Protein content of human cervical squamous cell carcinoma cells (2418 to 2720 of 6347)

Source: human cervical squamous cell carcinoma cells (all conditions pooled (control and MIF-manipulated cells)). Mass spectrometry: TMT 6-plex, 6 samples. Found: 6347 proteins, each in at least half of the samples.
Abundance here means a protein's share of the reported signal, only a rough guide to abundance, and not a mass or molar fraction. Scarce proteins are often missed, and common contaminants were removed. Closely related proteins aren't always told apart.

Gene name	Accession	Protein name	Abundance (%)
RNASEH2A	O75792	Ribonuclease H2 subunit A	0.012
SHC1	P29353	SHC-transforming protein 1	0.012
VAT1	Q99536	Synaptic vesicle membrane protein VAT-1 homolog	0.012
DIABLO	ENSP00000499058.1		0.012
MRPL38	Q96DV4	Large ribosomal subunit protein mL38	0.012
DNPEP	ENSP00000431076.1		0.012
TRIM16	O95361	Tripartite motif-containing protein 16	0.012
ZNF622	Q969S3	Cytoplasmic 60S subunit biogenesis factor ZNF622	0.012
THOC3	Q96J01	THO complex subunit 3	0.012
GIPC1	O14908	PDZ domain-containing protein GIPC1	0.012
BCAM	P50895	Basal cell adhesion molecule	0.012
HDGFL3	Q9Y3E1	Hepatoma-derived growth factor-related protein 3	0.012
RBM47	A0AV96	RNA-binding protein 47	0.012
U2AF1L5	ENSP00000485022.1		0.012
VIPAS39	ENSP00000451857.1		0.012
RPL28	P46779	Large ribosomal subunit protein eL28	0.012
MTHFS	ENSP00000489076.1		0.012
ILVBL	A1L0T0	2-hydroxyacyl-CoA lyase 2	0.012
VPS18	Q9P253	Vacuolar protein sorting-associated protein 18 homolog	0.012
SMG1	Q96Q15	Serine/threonine-protein kinase SMG1	0.012
ORC1	Q13415	Origin recognition complex subunit 1	0.012
NTPCR	Q9BSD7	Cancer-related nucleoside-triphosphatase	0.012
VPS4A	Q9UN37	Vacuolar protein sorting-associated protein 4A	0.012
SEC24A	O95486	Protein transport protein Sec24A	0.012
NSMCE3	Q96MG7	Non-structural maintenance of chromosomes element 3 homolog	0.012
RRS1	Q15050	Ribosome biogenesis regulatory protein homolog	0.012
WDR48	Q8TAF3	WD repeat-containing protein 48	0.012
RALA	P11233	Ras-related protein Ral-A	0.012
SURF4	O15260	Surfeit locus protein 4	0.012
SLC25A20	O43772	Mitochondrial carnitine/acylcarnitine carrier protein	0.012
UBE4B	O95155	Ubiquitin conjugation factor E4 B	0.012
MAP2	P11137	Microtubule-associated protein 2	0.012
RHOT1	Q8IXI2	Mitochondrial Rho GTPase 1	0.012
PMS2	P54278	Mismatch repair endonuclease PMS2	0.012
FYCO1	ENSP00000441178.1		0.012
PRORP	O15091	Mitochondrial ribonuclease P catalytic subunit	0.012
SPAST	ENSP00000480893.1		0.012
RALGAPB	Q86X10	Ral GTPase-activating protein subunit beta	0.012
MIX23	Q4VC31	Protein MIX23	0.012
WDR6	Q9NNW5	tRNA (34-2'-O)-methyltransferase regulator WDR6	0.012
RNASEH2B	Q5TBB1	Ribonuclease H2 subunit B	0.012
RP2	O75695	Protein XRP2	0.012
METTL3	Q86U44	N(6)-adenosine-methyltransferase catalytic subunit METTL3	0.012
TNPO2	O14787	Transportin-2	0.012
CHP1	Q99653	Calcineurin B homologous protein 1	0.012
PPP4R3A	Q6IN85	Serine/threonine-protein phosphatase 4 regulatory subunit 3A	0.012
BRD2	P25440	Bromodomain-containing protein 2	0.012
UBA5	Q9GZZ9	Ubiquitin-like modifier-activating enzyme 5	0.012
PHF8	Q9UPP1	Histone lysine demethylase PHF8	0.012
GCDH	Q92947	Glutaryl-CoA dehydrogenase, mitochondrial	0.012
EMC2	Q15006	ER membrane protein complex subunit 2	0.012
LRP1	Q07954	Prolow-density lipoprotein receptor-related protein 1	0.012
CNPY3	Q9BT09	Protein canopy homolog 3	0.012
METTL14	Q9HCE5	N(6)-adenosine-methyltransferase non-catalytic subunit METTL14	0.012
DCPS	Q96C86	m7GpppX diphosphatase	0.012
ATG9A	Q7Z3C6	Autophagy-related protein 9A	0.012
TLE3	ENSP00000453081.1		0.012
DNAJC21	Q5F1R6	DnaJ homolog subfamily C member 21	0.012
THOC7	Q6I9Y2	THO complex subunit 7	0.012
NACC1	Q96RE7	Nucleus accumbens-associated protein 1	0.012
RAP1B	P61224	Ras-related protein Rap-1b	0.012
PBK	Q96KB5	Lymphokine-activated killer T-cell-originated protein kinase	0.012
TPM2	ENSP00000367550.6		0.012
COMMD5	Q9GZQ3	COMM domain-containing protein 5	0.012
IMPDH1	P20839	Inosine-5'-monophosphate dehydrogenase 1	0.012
COA7	Q96BR5	Cytochrome c oxidase assembly factor 7	0.012
TEX264	Q9Y6I9	Testis-expressed protein 264	0.012
SLC7A1	P30825	High affinity cationic amino acid transporter 1	0.012
LRWD1	Q9UFC0	Leucine-rich repeat and WD repeat-containing protein 1	0.012
RIOX2	Q8IUF8	Ribosomal oxygenase 2	0.012
LSR	Q86X29	Lipolysis-stimulated lipoprotein receptor	0.012
COMMD4	Q9H0A8	COMM domain-containing protein 4	0.012
GIT1	Q9Y2X7	ARF GTPase-activating protein GIT1	0.012
MIER1	Q8N108	Mesoderm induction early response protein 1	0.012
NDUFS5	O43920	NADH dehydrogenase [ubiquinone] iron-sulfur protein 5	0.012
KDSR	Q06136	3-ketodihydrosphingosine reductase	0.012
H3C15	Q71DI3	Histone H3.2	0.012
GALE	Q14376	UDP-glucose 4-epimerase	0.012
MAEA	Q7L5Y9	E3 ubiquitin-protein transferase MAEA	0.012
SLC2A1	P11166	Solute carrier family 2, facilitated glucose transporter member 1	0.012
IWS1	Q96ST2	Protein IWS1 homolog	0.011
PTBP3	O95758	Polypyrimidine tract-binding protein 3	0.011
INTS7	Q9NVH2	Integrator complex subunit 7	0.011
DUSP23	Q9BVJ7	Dual specificity protein phosphatase 23	0.011
SLC25A40	Q8TBP6	Mitochondrial glutathione transporter SLC25A40	0.011
SPART	Q8N0X7	Spartin	0.011
ELOA	ENSP00000395574.2		0.011
PSMB6	P28072	Proteasome subunit beta type-6	0.011
SRPK1	ENSP00000354674.3		0.011
ODR4	Q5SWX8	Protein odr-4 homolog	0.011
PCNP	Q8WW12	PEST proteolytic signal-containing nuclear protein	0.011
RAB2A	P61019	Ras-related protein Rab-2A	0.011
TBL1XR1	Q9BZK7	F-box-like/WD repeat-containing protein TBL1XR1	0.011
MED1	Q15648	Mediator of RNA polymerase II transcription subunit 1	0.011
RAB1A	P62820	Ras-related protein Rab-1A	0.011
CPSF4	O95639	Cleavage and polyadenylation specificity factor subunit 4	0.011
PGRMC2	O15173	Membrane-associated progesterone receptor component 2	0.011
MED17	Q9NVC6	Mediator of RNA polymerase II transcription subunit 17	0.011
LPP	Q93052	Lipoma-preferred partner	0.011
GOLGA2	ENSP00000478799.1		0.011
TBCB	Q99426	Tubulin-folding cofactor B	0.011
LSM4	ENSP00000477443.1		0.011
OXA1L	ENSP00000285848.5		0.011
CYBC1	Q9BQA9	Cytochrome b-245 chaperone 1	0.011
NIFK	Q9BYG3	MKI67 FHA domain-interacting nucleolar phosphoprotein	0.011
CD63	P08962	CD63 antigen	0.011
SLC25A19	Q9HC21	Mitochondrial thiamine pyrophosphate carrier	0.011
PPP6R2	O75170	Serine/threonine-protein phosphatase 6 regulatory subunit 2	0.011
ELP4	ENSP00000379267.2		0.011
TIMM9	Q9Y5J7	Mitochondrial import inner membrane translocase subunit Tim9	0.011
UBR7	Q8N806	Putative E3 ubiquitin-protein ligase UBR7	0.011
CHN1	P15882	N-chimaerin	0.011
DDX59	Q5T1V6	Probable ATP-dependent RNA helicase DDX59	0.011
DNAJC19	Q96DA6	Mitochondrial import inner membrane translocase subunit TIM14	0.011
MOSPD2	Q8NHP6	Motile sperm domain-containing protein 2	0.011
TMEM11	P17152	Transmembrane protein 11, mitochondrial	0.011
WDR76	Q9H967	WD repeat-containing protein 76	0.011
THYN1	Q9P016	Thymocyte nuclear protein 1	0.011
RAB9A	P51151	Ras-related protein Rab-9A	0.011
CDK7	P50613	Cyclin-dependent kinase 7	0.011
OSBPL9	Q96SU4	Oxysterol-binding protein-related protein 9	0.011
ACAD8	Q9UKU7	Isobutyryl-CoA dehydrogenase, mitochondrial	0.011
FLYWCH2	Q96CP2	FLYWCH family member 2	0.011
PCBD1	P61457	Pterin-4-alpha-carbinolamine dehydratase	0.011
OSGEP	Q9NPF4	tRNA N6-adenosine threonylcarbamoyltransferase	0.011
DDX28	Q9NUL7	Probable ATP-dependent RNA helicase DDX28	0.011
GLMN	Q92990	Glomulin	0.011
BZW2	Q9Y6E2	eIF5-mimic protein 1	0.011
ECE1	ENSP00000497333.1		0.011
MRPS5	P82675	Small ribosomal subunit protein uS5m	0.011
TOX4	O94842	TOX high mobility group box family member 4	0.011
SAR1A	Q9NR31	Small COPII coat GTPase SAR1A	0.011
FIBP	O43427	Acidic fibroblast growth factor intracellular-binding protein	0.011
ATP2B4	P23634	Plasma membrane calcium-transporting ATPase 4	0.011
SUMO1	ENSP00000387204.1		0.011
FRG1	Q14331	Protein FRG1	0.011
STX4	Q12846	Syntaxin-4	0.011
RANBP6	O60518	Ran-binding protein 6	0.011
PWP1	Q13610	Periodic tryptophan protein 1 homolog	0.011
UTP18	Q9Y5J1	U3 small nucleolar RNA-associated protein 18 homolog	0.011
DNAJC1	Q96KC8	DnaJ homolog subfamily C member 1	0.011
AIFM2	Q9BRQ8	Ferroptosis suppressor protein 1	0.011
COG6	Q9Y2V7	Conserved oligomeric Golgi complex subunit 6	0.011
PPP1R21	Q6ZMI0	Protein phosphatase 1 regulatory subunit 21	0.011
PARP4	Q9UKK3	Protein mono-ADP-ribosyltransferase PARP4	0.011
VPS25	Q9BRG1	Vacuolar protein-sorting-associated protein 25	0.011
BAG5	Q9UL15	BAG family molecular chaperone regulator 5	0.011
TRIR	Q9BQ61	Telomerase RNA component interacting RNase	0.011
VBP1	P61758	Prefoldin subunit 3	0.011
KIF7	Q2M1P5	Kinesin-like protein KIF7	0.011
SORBS3	O60504	Vinexin	0.011
CNNM4	Q6P4Q7	Metal transporter CNNM4	0.011
PDE5A	O76074	cGMP-specific 3',5'-cyclic phosphodiesterase	0.011
TRAPPC11	Q7Z392	Trafficking protein particle complex subunit 11	0.011
CD58	P19256	Lymphocyte function-associated antigen 3	0.011
TK1	P04183	Thymidine kinase, cytosolic	0.011
ASF1B	Q9NVP2	Histone chaperone ASF1B	0.011
LANCL2	Q9NS86	LanC-like protein 2	0.011
ARHGEF10	O15013	Rho guanine nucleotide exchange factor 10	0.011
TBC1D9B	Q66K14	TBC1 domain family member 9B	0.011
NUBP1	P53384	Cytosolic Fe-S cluster assembly factor NUBP1	0.011
TCEA1	P23193	Transcription elongation factor A protein 1	0.011
C5orf22	Q49AR2	UPF0489 protein C5orf22	0.011
SNAP23	O00161	Synaptosomal-associated protein 23	0.011
EXOSC6	Q5RKV6	Exosome complex component MTR3	0.011
DCP1A	Q9NPI6	mRNA-decapping enzyme 1A	0.011
RBBP4	Q09028	Histone-binding protein RBBP4	0.011
TBC1D13	Q9NVG8	TBC1 domain family member 13	0.011
RAPH1	Q70E73	Ras-associated and pleckstrin homology domains-containing protein 1	0.011
CDC40	O60508	Pre-mRNA-processing factor 17	0.011
MTF2	Q9Y483	Metal-response element-binding transcription factor 2	0.011
MIPEP	Q99797	Mitochondrial intermediate peptidase	0.011
CTSZ	Q9UBR2	Cathepsin Z	0.011
CTNNB1	ENSP00000494654.1		0.011
URB1	O60287	Nucleolar pre-ribosomal-associated protein 1	0.011
WDR18	Q9BV38	WD repeat-containing protein 18	0.011
LYPLA2	O95372	Acyl-protein thioesterase 2	0.011
NFATC3	Q12968	Nuclear factor of activated T-cells, cytoplasmic 3	0.011
PDHX	O00330	Pyruvate dehydrogenase protein X component, mitochondrial	0.011
TXNDC17	Q9BRA2	Thioredoxin domain-containing protein 17	0.011
CSNK1D	ENSP00000381531.5		0.011
MAU2	Q9Y6X3	MAU2 chromatid cohesion factor homolog	0.011
EDC3	Q96F86	Enhancer of mRNA-decapping protein 3	0.011
WDR62	O43379	WD repeat-containing protein 62	0.011
PELP1	Q8IZL8	Proline-, glutamic acid- and leucine-rich protein 1	0.011
SURF1	Q15526	Surfeit locus protein 1	0.011
CRELD2	Q6UXH1	Protein disulfide isomerase CRELD2	0.011
PMVK	Q15126	Phosphomevalonate kinase	0.011
ARMCX3	Q9UH62	Armadillo repeat-containing X-linked protein 3	0.011
CCDC51	Q96ER9	Mitochondrial potassium channel	0.011
CDC42BPB	Q9Y5S2	Serine/threonine-protein kinase MRCK beta	0.011
KIF13A	Q9H1H9	Kinesin-like protein KIF13A	0.011
INTS2	ENSP00000482710.1		0.011
GAK	O14976	Cyclin-G-associated kinase	0.011
SPCS3	P61009	Signal peptidase complex subunit 3	0.011
HECTD3	Q5T447	E3 ubiquitin-protein ligase HECTD3	0.011
MORC2	Q9Y6X9	ATPase MORC2	0.011
AK1	ENSP00000223836.10		0.011
THOC6	Q86W42	THO complex subunit 6	0.011
PON2	ENSP00000488378.1		0.011
RPE	Q96AT9	Ribulose-phosphate 3-epimerase	0.011
ARFIP2	ENSP00000484121.1		0.011
HNRNPK	P61978	Heterogeneous nuclear ribonucleoprotein K	0.011
RRM2B	ENSP00000428115.1		0.011
ARID1B	Q8NFD5	AT-rich interactive domain-containing protein 1B	0.011
KPNA4	O00629	Importin subunit alpha-3	0.011
HPDL	Q96IR7	4-hydroxyphenylpyruvate dioxygenase-like protein	0.011
TCAF1	Q9Y4C2	TRPM8 channel-associated factor 1	0.011
SEPT10	ENSP00000349116.4		0.011
MRPS31	Q92665	Small ribosomal subunit protein mS31	0.011
IAH1	Q2TAA2	Isoamyl acetate-hydrolyzing esterase 1 homolog	0.011
MEMO1	Q9Y316	Protein MEMO1	0.011
CLPTM1L	Q96KA5	Lipid scramblase CLPTM1L	0.011
SLIRP	ENSP00000450849.1		0.011
IQGAP3	Q86VI3	Ras GTPase-activating-like protein IQGAP3	0.011
NOL9	Q5SY16	Polynucleotide 5'-hydroxyl-kinase NOL9	0.011
ANKRD30B	Q9BXX2	Ankyrin repeat domain-containing protein 30B	0.011
SBF1	O95248	Myotubularin-related protein 5	0.011
LNPK	Q9C0E8	Endoplasmic reticulum junction formation protein lunapark	0.011
MTX3	Q5HYI7	Metaxin-3	0.011
TBC1D2B	Q9UPU7	TBC1 domain family member 2B	0.011
ZRANB2	O95218	Zinc finger Ran-binding domain-containing protein 2	0.011
VPS28	Q9UK41	Vacuolar protein sorting-associated protein 28 homolog	0.011
FAM114A2	Q9NRY5	Protein FAM114A2	0.011
EXOSC1	Q9Y3B2	Exosome complex component CSL4	0.011
POFUT2	Q9Y2G5	GDP-fucose protein O-fucosyltransferase 2	0.011
PPP1CB	P62140	Serine/threonine-protein phosphatase PP1-beta catalytic subunit	0.011
ANKHD1-EIF4EBP3	ENSP00000432016.1		0.011
SRSF5	Q13243	Serine/arginine-rich splicing factor 5	0.011
EIF2D	P41214	Eukaryotic translation initiation factor 2D	0.011
TAP1	Q03518	Antigen peptide transporter 1	0.011
PFDN4	Q9NQP4	Prefoldin subunit 4	0.011
WDR45	Q9Y484	WD repeat domain phosphoinositide-interacting protein 4	0.011
PDE4D	Q08499	3',5'-cyclic-AMP phosphodiesterase 4D	0.011
RABEP1	Q15276	Rab GTPase-binding effector protein 1	0.011
TCEAL4	Q96EI5	Transcription elongation factor A protein-like 4	0.011
NUP35	Q8NFH5	Nucleoporin NUP35	0.011
ORC2	Q13416	Origin recognition complex subunit 2	0.011
TARS2	Q9BW92	Threonine--tRNA ligase, mitochondrial	0.011
QRICH1	Q2TAL8	Transcriptional regulator QRICH1	0.011
REXO2	ENSP00000480535.1		0.011
BAX	Q07812	Apoptosis regulator BAX	0.011
KRR1	Q13601	KRR1 small subunit processome component homolog	0.011
SEPTIN11	Q9NVA2	Septin-11	0.011
CRYBG3	Q68DQ2	Very large A-kinase anchor protein	0.011
HSD17B7	P56937	3-keto-steroid reductase/17-beta-hydroxysteroid dehydrogenase 7	0.011
FAM192A	ENSP00000374098.5		0.011
PPP1CA	P62136	Serine/threonine-protein phosphatase PP1-alpha catalytic subunit	0.011
ZFTRAF1	P0DTL6	Zinc finger TRAF-type-containing protein 1	0.011
SETD3	Q86TU7	Actin-histidine N-methyltransferase	0.011
ARPC4-TTLL3	ENSP00000412284.1		0.01
COMMD9	Q9P000	COMM domain-containing protein 9	0.01
SCAF11	Q99590	Protein SCAF11	0.01
MGAT2	Q10469	Alpha-1,6-mannosyl-glycoprotein 2-beta-N-acetylglucosaminyltransferase	0.01
MFN2	O95140	Mitofusin-2	0.01
SLC44A1	Q8WWI5	Choline transporter-like protein 1	0.01
SLC30A7	Q8NEW0	Zinc transporter 7	0.01
UBR1	Q8IWV7	E3 ubiquitin-protein ligase UBR1	0.01
NOP16	Q9Y3C1	Nucleolar protein 16	0.01
ISG15	ENSP00000368699.4		0.01
ZYX	Q15942	Zyxin	0.01
DDX49	Q9Y6V7	Probable ATP-dependent RNA helicase DDX49	0.01
PBXIP1	Q96AQ6	Pre-B-cell leukemia transcription factor-interacting protein 1	0.01
DYRK1A	Q13627	Dual specificity tyrosine-phosphorylation-regulated kinase 1A	0.01
STAM	Q92783	Signal transducing adapter molecule 1	0.01
MIF	P14174	Macrophage migration inhibitory factor	0.01
RAB8B	Q92930	Ras-related protein Rab-8B	0.01
MAN2C1	Q9NTJ4	Alpha-mannosidase 2C1	0.01
PEF1	Q9UBV8	Peflin	0.01
KYAT1	ENSP00000399415.2		0.01
USP3	Q9Y6I4	Ubiquitin carboxyl-terminal hydrolase 3	0.01
SAAL1	Q96ER3	Protein SAAL1	0.01
USP19	O94966	Ubiquitin carboxyl-terminal hydrolase 19	0.01
MTX2	O75431	Metaxin-2	0.01
CYP20A1	ENSP00000407860.2		0.01
NAGA	P17050	Alpha-N-acetylgalactosaminidase	0.01
KIFC1	Q9BW19	Kinesin-like protein KIFC1	0.01
COQ9	O75208	Ubiquinone biosynthesis protein COQ9, mitochondrial	0.01
OS9	Q13438	Protein OS-9	0.01
INTS14	ENSP00000457624.1		0.01
ELP6	Q0PNE2	Elongator complex protein 6	0.01
DNAJA4	Q8WW22	DnaJ homolog subfamily A member 4	0.01
RUFY2	Q8WXA3	RUN and FYVE domain-containing protein 2	0.01
TTC1	Q99614	Tetratricopeptide repeat protein 1	0.01
CDC42BPA	Q5VT25	Serine/threonine-protein kinase MRCK alpha	0.01
TRIM26	Q12899	Tripartite motif-containing protein 26	0.01
TXNRD1	Q16881	Thioredoxin reductase 1, cytoplasmic	0.01
ICE1	Q9Y2F5	Little elongation complex subunit 1	0.01
POLE2	P56282	DNA polymerase epsilon subunit 2	0.01
ITPRID2	P28290	Protein ITPRID2	0.01
NAA16	Q6N069	N-alpha-acetyltransferase 16, NatA auxiliary subunit	0.01
UBFD1	O14562	Ubiquitin domain-containing protein UBFD1	0.01
HGH1	Q9BTY7	Protein HGH1 homolog	0.01
RETSAT	Q6NUM9	All-trans-retinol 13,14-reductase	0.01
NUP58	Q9BVL2	Nucleoporin p58/p45	0.01
RBM6	P78332	RNA-binding protein 6	0.01
KCTD15	Q96SI1	BTB/POZ domain-containing protein KCTD15	0.01
SNRPC	ENSP00000363129.3		0.01
ANAPC2	Q9UJX6	Anaphase-promoting complex subunit 2	0.01
ADGRE5	P48960	Adhesion G protein-coupled receptor E5	0.01
UBE2Q1	Q7Z7E8	Ubiquitin-conjugating enzyme E2 Q1	0.01
DFFA	O00273	DNA fragmentation factor subunit alpha	0.01
REXO4	Q9GZR2	RNA exonuclease 4	0.01